## SPECC1L (Cytospin-A), Sus scrofa

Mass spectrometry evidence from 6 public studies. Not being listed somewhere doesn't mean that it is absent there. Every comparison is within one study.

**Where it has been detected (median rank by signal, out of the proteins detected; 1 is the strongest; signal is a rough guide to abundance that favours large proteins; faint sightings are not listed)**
lung	#2000 of 4600 (1 study)
anterior pituitary cells	#2400 of 6400 (1 study)
lung	#2900 of 6100 (1 study)
pituitary gland	#3300 of 6400 (1 study)
pancreas	#3400 of 6000 (1 study)
pancreatic ductal organoids	#5300 of 8300 (1 study)